== garr-1 Probable H/ACA ribonucleoprotein complex subunit 1-like protein in Caenorhabditis elegans ==

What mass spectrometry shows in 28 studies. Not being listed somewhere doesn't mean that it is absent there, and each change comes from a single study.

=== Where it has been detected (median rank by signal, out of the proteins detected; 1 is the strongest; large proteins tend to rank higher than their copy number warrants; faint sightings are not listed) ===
- gonad [rank 230 of 2500 (1 study)]
- gravid adult [rank 420 of 3400 (1 study)]
- whole body [rank 650 of 5100 (7 studies, 410 to 2700)]
- L4 larva [rank 680 of 3800 (2 studies, 670 to 690)]
- adult worm [rank 500 of 2100 (1 study)]
- intestine [rank 530 of 2100 (1 study)]
- whole organism [rank 820 of 4100 (6 studies, 260 to 3600)]
- whole animal [rank 900 of 5000 (3 studies, 900 to 1300)]
- whole worm [rank 590 of 1400 (1 study)]
- larva [rank 1100 of 3300 (1 study)]
- young adult [rank 1200 of 3200 (2 studies, 660 to 1800)]
- embryo [rank 1100 of 1900 (1 study)]
- dauer larva [rank 1700 of 3100 (1 study)]

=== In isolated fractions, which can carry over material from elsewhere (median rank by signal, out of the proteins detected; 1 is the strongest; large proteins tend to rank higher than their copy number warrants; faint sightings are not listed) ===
- whole animal, polysomes [rank 370 of 2900 (1 study)]
- L4 larva, mitochondria [rank 940 of 5900 (1 study)]
- whole animal, insoluble fraction [rank 800 of 3900 (1 study)]

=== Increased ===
- whole daf-2(e1370) mutant Caenorhabditis elegans larvae | L3 larvae (exiting dauer) vs dauer larvae | 4.6-fold (n=3)
- insoluble fraction of lysate from non-synchronized hsp-17 deletion Caenorhabditis elegans heated at 37 °C | added Hsp16.2 vs no added chaperone | 2.8-fold (n=4)
- whole adult C. elegans worms | daf-2(e1370) vs wild type, both at day 15 of adulthood | 2-fold (n=4)
- whole adult Caenorhabditis elegans worms fed E. coli HT115 | ncl-1 RNAi vs control RNAi at adult day 2 | 1.6-fold (n=5)
- whole adult Caenorhabditis elegans worms fed E. coli HT115 | ncl-1 RNAi vs control RNAi at adult day 6 | 2.2-fold (n=5)
- whole adult Caenorhabditis elegans worms fed E. coli HT115 | ncl-1 RNAi vs control RNAi at adult day 12 | 2.7-fold (n=5)

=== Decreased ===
- single whole adult Caenorhabditis elegans worms | adult day 10 vs adult day 1 | 2.2-fold (n=10)
- single whole adult Caenorhabditis elegans worms | adult day 5 vs adult day 1 | 2.5-fold (n=11)
- insoluble protein aggregates from Caenorhabditis elegans | day 6 vs day 0, wild type | 3.5-fold (n=3)
- soluble fraction of lysate from non-synchronized hsp-17 deletion Caenorhabditis elegans heated at 37 °C | added Hsp17 vs no added chaperone | 2-fold (n=4)
- insoluble fraction of lysate from non-synchronized hsp-17 deletion Caenorhabditis elegans heated at 37 °C | added Sip1 vs no added chaperone | 4.2-fold (n=4)
- whole adult C. elegans worms | day 15 vs day 1 of adulthood, wild type | 2.6-fold (n=4)
- whole adult Caenorhabditis elegans worms fed E. coli HT115 | adult day 12 vs adult day 2, both control RNAi | 1.8-fold (n=5)
- whole 4-day-old adult Caenorhabditis elegans EG1285 unc-47p::GFP GABAergic reporter worms | 200 µg/mL silica nanoparticles vs water mock control | 2.2-fold (n=6)

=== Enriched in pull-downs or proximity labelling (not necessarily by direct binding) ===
- streptavidin bead pull-downs from gravid adult Caenorhabditis elegans lysate | unmodified C RNA bait vs beads only | 61-fold (n=3)
- oligo(dT) pull-downs from young adult wild-type Caenorhabditis elegans worms | UV-crosslinked vs non-crosslinked oligo(dT) capture, wild type | 21-fold (n=2)
- oligo(dT) pull-downs from young adult vhl-1(ok161) mutant Caenorhabditis elegans worms | UV-crosslinked vs non-crosslinked oligo(dT) capture, vhl-1(ok161) mutant | 7.6-fold (n=2)

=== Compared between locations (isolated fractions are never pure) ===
- Caenorhabditis elegans | gonad vs intestine, single-worm tissue | 3.1-fold higher (n=6)